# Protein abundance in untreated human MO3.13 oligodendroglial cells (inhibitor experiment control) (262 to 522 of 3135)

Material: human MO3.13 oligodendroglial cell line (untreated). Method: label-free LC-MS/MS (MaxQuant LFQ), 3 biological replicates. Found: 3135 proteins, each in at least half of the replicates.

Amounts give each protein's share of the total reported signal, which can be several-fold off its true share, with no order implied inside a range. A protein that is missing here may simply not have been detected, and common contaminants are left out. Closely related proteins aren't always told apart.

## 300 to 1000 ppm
symbol	protein
AASDHPPT	L-aminoadipate-semialdehyde dehydrogenase-phosphopantetheinyl transferase
ABCE1	ATP-binding cassette sub-family E member 1
ACAT2	Acetyl-CoA acetyltransferase, cytosolic
ACO2	Aconitate hydratase, mitochondrial
ACTR2	Actin-related protein 2
AHNAK	Neuroblast differentiation-associated protein AHNAK
AHSA1	Activator of 90 kDa heat shock protein ATPase homolog 1
AK1	Adenylate kinase isoenzyme 1
AKR1A1	Aldo-keto reductase family 1 member A1
AKR1B1	Aldo-keto reductase family 1 member B1
ALDH18A1	Delta-1-pyrroline-5-carboxylate synthase
ANP32A	Acidic leucine-rich nuclear phosphoprotein 32 family member A
AP2B1	AP-2 complex subunit beta
APRT	Adenine phosphoribosyltransferase
ARCN1	Coatomer subunit delta
ARF1/ARF3	ADP-ribosylation factor 1
ARPC2	Actin-related protein 2/3 complex subunit 2
BCAT1	Branched-chain-amino-acid aminotransferase, cytosolic
BUB3	Mitotic checkpoint protein BUB3
BZW2	eIF5-mimic protein 1
C1QBP	Complement component 1 Q subcomponent-binding protein, mitochondrial
CACYBP	Calcyclin-binding protein
CALM3/CALM2/CALM1	Calmodulin-3
CALU	Calumenin
CAP2	Adenylyl cyclase-associated protein 2
CAPNS1	Calpain small subunit 1
CAPRIN1	Caprin-1
CAPZA1	F-actin-capping protein subunit alpha-1
CAPZB	F-actin-capping protein subunit beta
CBX3	Chromobox protein homolog 3
CBX5	Chromobox protein homolog 5
CCAR2	Cell cycle and apoptosis regulator protein 2
CDK1	Cyclin-dependent kinase 1
CDK6	Cyclin-dependent kinase 6
CELF2	CUGBP Elav-like family member 2
CHORDC1	Cysteine and histidine-rich domain-containing protein 1
CKAP4	Cytoskeleton-associated protein 4
CKB	Creatine kinase B-type
COLGALT1	Procollagen galactosyltransferase 1
COPB2	Coatomer subunit beta'
COPG1	Coatomer subunit gamma-1
CORO1C	Coronin-1C
CRTAP	Cartilage-associated protein
CS	Citrate synthase, mitochondrial
CSDE1	Cold shock domain-containing protein E1
CTPS1	CTP synthase 1
CTSD	Cathepsin D
CUTA	Protein CutA
CYRIB	CYFIP-related Rac1 interactor B
DARS1	Aspartate--tRNA ligase, cytoplasmic
DBN1	Drebrin
DDAH1	N(G),N(G)-dimethylarginine dimethylaminohydrolase 1
DDB1	DNA damage-binding protein 1
DDOST	Dolichyl-diphosphooligosaccharide--protein glycosyltransferase 48 kDa subunit
DDT/DDTL	D-dopachrome decarboxylase
DDX1	ATP-dependent RNA helicase DDX1
DDX17	Probable ATP-dependent RNA helicase DDX17
DDX18	ATP-dependent RNA helicase DDX18
DHX15	ATP-dependent RNA helicase DHX15
DNAJA1	DnaJ homolog subfamily A member 1
DNM2	Dynamin-2
DNMT1	DNA (cytosine-5)-methyltransferase 1
EEF1A2	Elongation factor 1-alpha 2
EHD1	EH domain-containing protein 1
EIF2S3/EIF2S3B	Eukaryotic translation initiation factor 2 subunit 3
EIF3D	Eukaryotic translation initiation factor 3 subunit D
EIF3E	Eukaryotic translation initiation factor 3 subunit E
EIF3I	Eukaryotic translation initiation factor 3 subunit I
EIF3M	Eukaryotic translation initiation factor 3 subunit M
EIF4G2	Eukaryotic translation initiation factor 4 gamma 2
EIF4H	Eukaryotic translation initiation factor 4H
EIF5	Eukaryotic translation initiation factor 5
ELAVL1	ELAV-like protein 1
EPRS1	Bifunctional glutamate/proline--tRNA ligase
ERP29	Endoplasmic reticulum resident protein 29
ESD	S-formylglutathione hydrolase
EZR	Ezrin
FARSB	Phenylalanine--tRNA ligase beta subunit
FBL	rRNA 2'-O-methyltransferase fibrillarin
FDFT1	Squalene synthase
FKBP4	Peptidyl-prolyl cis-trans isomerase FKBP4
FUBP1	Far upstream element-binding protein 1
G6PD	Glucose-6-phosphate 1-dehydrogenase
GART	Trifunctional purine biosynthetic protein adenosine-3
GCN1	Stalled ribosome sensor GCN1
GFPT1	Glutamine--fructose-6-phosphate aminotransferase [isomerizing] 1
GLRX3	Glutaredoxin-3
GLS	Glutaminase kidney isoform, mitochondrial
GMPS	GMP synthase [glutamine-hydrolyzing]
GNAI2	Guanine nucleotide-binding protein G(i) subunit alpha-2
GOT1	Aspartate aminotransferase, cytoplasmic
GOT2	Aspartate aminotransferase, mitochondrial
GSN	Gelsolin
GSPT1	Eukaryotic peptide chain release factor GTP-binding subunit ERF3A
H2BC21/H2BC3/H2BC17/…	Histone H2B type 2-E
HDLBP	Vigilin
HINT1	Adenosine 5'-monophosphoramidase HINT1
HNRNPF	Heterogeneous nuclear ribonucleoprotein F
HNRNPR	Heterogeneous nuclear ribonucleoprotein R
HNRNPUL1	Heterogeneous nuclear ribonucleoprotein U-like protein 1
HSD17B10	3-hydroxyacyl-CoA dehydrogenase type-2
HSPA4L	Heat shock 70 kDa protein 4L
IARS1	Isoleucine--tRNA ligase, cytoplasmic
IDH1	Isocitrate dehydrogenase [NADP] cytoplasmic
IDH2	Isocitrate dehydrogenase [NADP], mitochondrial
IGF2R	Cation-independent mannose-6-phosphate receptor
ILK	Scaffold protein ILK
ILKAP	Integrin-linked kinase-associated serine/threonine phosphatase 2C
IPO4	Importin-4
IPO5	Importin-5
IQGAP1	Ras GTPase-activating-like protein IQGAP1
ITGB1	Integrin beta-1
KLHL41	Kelch-like protein 41
LAP3	Cytosol aminopeptidase
LARS1	Leucine--tRNA ligase, cytoplasmic
LMAN2	Vesicular integral-membrane protein VIP36
LRRC59	Leucine-rich repeat-containing protein 59
MACF1	Microtubule-actin cross-linking factor 1, isoforms 1/2/3/4/5
MACROH2A1	Core histone macro-H2A.1
MAGED2	Melanoma-associated antigen D2
MAP4	Microtubule-associated protein 4
MAT2A	S-adenosylmethionine synthase isoform type-2
MCM5	DNA replication licensing factor MCM5
MDH1	Malate dehydrogenase, cytoplasmic
MEST	Mesoderm-specific transcript homolog protein
MTHFD1	C-1-tetrahydrofolate synthase, cytoplasmic
MTPN	Myotrophin
MYBBP1A	Myb-binding protein 1A
MYH9	Myosin-9
MYL1	Myosin light chain 1/3, skeletal muscle isoform
MYL12A/MYL12B	Myosin regulatory light chain 12A
MYL6	Myosin light polypeptide 6
NACA	Nascent polypeptide-associated complex subunit alpha, muscle-specific form
NAP1L4	Nucleosome assembly protein 1-like 4
NARS1	Asparagine--tRNA ligase, cytoplasmic
NASP	Nuclear autoantigenic sperm protein
NCAPD2	Condensin complex subunit 1
NOP56	Nucleolar protein 56
NOP58	Nucleolar protein 58
NQO1	NAD(P)H dehydrogenase [quinone] 1
NUBP2	Cytosolic Fe-S cluster assembly factor NUBP2
NUDT21	Cleavage and polyadenylation specificity factor subunit 5
NUP93	Nuclear pore complex protein Nup93
NUTF2	Nuclear transport factor 2
PABPC4	Polyadenylate-binding protein 4
PAPSS1	Bifunctional 3'-phosphoadenosine 5'-phosphosulfate synthase 1
PARK7	Parkinson disease protein 7
PCNA	Proliferating cell nuclear antigen
PDCD6IP	Programmed cell death 6-interacting protein
PDIA6	Protein disulfide-isomerase A6
PDLIM3	PDZ and LIM domain protein 3
PHGDH	D-3-phosphoglycerate dehydrogenase
PLIN3	Perilipin-3
PLOD1	Procollagen-lysine,2-oxoglutarate 5-dioxygenase 1
PLOD3	Multifunctional procollagen lysine hydroxylase and glycosyltransferase LH3
PPP2CA	Serine/threonine-protein phosphatase 2A catalytic subunit alpha isoform
PRDX3	Thioredoxin-dependent peroxide reductase, mitochondrial
PRDX5	Peroxiredoxin-5, mitochondrial
PREP	Prolyl endopeptidase
PRKAR1A	cAMP-dependent protein kinase type I-alpha regulatory subunit
PRMT1	Protein arginine N-methyltransferase 1
PRPF19	Pre-mRNA-processing factor 19
PSMA1	Proteasome subunit alpha type-1
PSMA2	Proteasome subunit alpha type-2
PSMA5	Proteasome subunit alpha type-5
PSMA6	Proteasome subunit alpha type-6
PSMA7	Proteasome subunit alpha type-7
PSMB2	Proteasome subunit beta type-2
PSMC1	26S proteasome regulatory subunit 4
PSMC2	26S proteasome regulatory subunit 7
PSMC3	26S proteasome regulatory subunit 6A
PSMC5	26S proteasome regulatory subunit 8
PSMC6	26S proteasome regulatory subunit 10B
PSMD11	26S proteasome non-ATPase regulatory subunit 11
PSMD13	26S proteasome non-ATPase regulatory subunit 13
PSMD3	26S proteasome non-ATPase regulatory subunit 3
PSME1	Proteasome activator complex subunit 1
PYGL	Glycogen phosphorylase, liver form
RAB11B/RAB11A	Ras-related protein Rab-11B
RAB1A	Ras-related protein Rab-1A
RAB2A	Ras-related protein Rab-2A
RAB7A	Ras-related protein Rab-7a
RALY	RNA-binding protein Raly
RANBP1	Ran-specific GTPase-activating protein
RANBP2	E3 SUMO-protein ligase RanBP2
RANGAP1	Ran GTPase-activating protein 1
RAP1B/RAP1BL	Ras-related protein Rap-1b
RBM14	RNA-binding protein 14
RCC2	Protein RCC2
RCN1	Reticulocalbin-1
RHOC	Rho-related GTP-binding protein RhoC
RNH1	Ribonuclease inhibitor
RPL10	Large ribosomal subunit protein uL16
RPL11	Large ribosomal subunit protein uL5
RPL18A	Large ribosomal subunit protein eL20
RPL23A	Large ribosomal subunit protein uL23
RPL27	Large ribosomal subunit protein eL27
RPL27A	Large ribosomal subunit protein uL15
RPL30	Large ribosomal subunit protein eL30
RPS10/RPS10P5	Small ribosomal subunit protein eS10
RPS14	Small ribosomal subunit protein uS11
RPS17	Small ribosomal subunit protein eS17
RPS20	Small ribosomal subunit protein uS10
RPS21	Small ribosomal subunit protein eS21
RPS23	Small ribosomal subunit protein uS12
RPS24	Small ribosomal subunit protein eS24
RPS6	Small ribosomal subunit protein eS6
RRM1	Ribonucleoside-diphosphate reductase large subunit
RSL1D1	Ribosomal L1 domain-containing protein 1
RTCB	RNA-splicing ligase RtcB homolog
RUVBL1	RuvB-like 1
RUVBL2	RuvB-like 2
S100A11	Protein S100-A11
SARS1	Serine--tRNA ligase, cytoplasmic
SCRN1	Secernin-1
SDHA	Succinate dehydrogenase [ubiquinone] flavoprotein subunit, mitochondrial
SEC31A	Protein transport protein Sec31A
SEPTIN11	Septin-11
SEPTIN2	Septin-2
SEPTIN9	Septin-9
SF3A1	Splicing factor 3A subunit 1
SF3A3	Splicing factor 3A subunit 3
SLC25A13	Electrogenic aspartate/glutamate antiporter SLC25A13, mitochondrial
SLC25A24	Mitochondrial adenyl nucleotide antiporter SLC25A24
SLC25A3	Solute carrier family 25 member 3
SLC25A5	ADP/ATP translocase 2
SLC3A2	Amino acid transporter heavy chain SLC3A2
SNRPB/SNRPN	Small nuclear ribonucleoprotein-associated proteins B and B'
SNRPD3	Small nuclear ribonucleoprotein Sm D3
SRM	Spermidine synthase
SSBP1	Single-stranded DNA-binding protein, mitochondrial
ST13/ST13P4/ST13P5	Hsc70-interacting protein
STRAP	Serine-threonine kinase receptor-associated protein
TAGLN2	Transgelin-2
TALDO1	Transaldolase
TLN1	Talin-1
TMPO	Lamina-associated polypeptide 2, isoform alpha
TNPO1	Transportin-1
TOP1	DNA topoisomerase 1
TUBA4A	Tubulin alpha-4A chain
TUBB3	Tubulin beta-3 chain
TXN	Thioredoxin
TXNDC17	Thioredoxin domain-containing protein 17
TXNDC5	Thioredoxin domain-containing protein 5
TYMS	Thymidylate synthase
U2AF1/U2AF1L4	Splicing factor U2AF 35 kDa subunit
U2AF2	Splicing factor U2AF 65 kDa subunit
UBE2I	SUMO-conjugating enzyme UBC9
UBE2N/UBE2NL	Ubiquitin-conjugating enzyme E2 N
UCHL1	Ubiquitin carboxyl-terminal hydrolase isozyme L1
UHRF1	E3 ubiquitin-protein ligase UHRF1
UPF1	Regulator of nonsense transcripts 1
UQCRC1	Cytochrome b-c1 complex subunit 1, mitochondrial
USP5	Ubiquitin carboxyl-terminal hydrolase 5
USP7	Ubiquitin carboxyl-terminal hydrolase 7
WARS1	Tryptophan--tRNA ligase, cytoplasmic
YARS1	Tyrosine--tRNA ligase, cytoplasmic
YWHAB	14-3-3 protein beta/alpha
YWHAE	14-3-3 protein epsilon
YWHAG	14-3-3 protein gamma
ZYX	Zyxin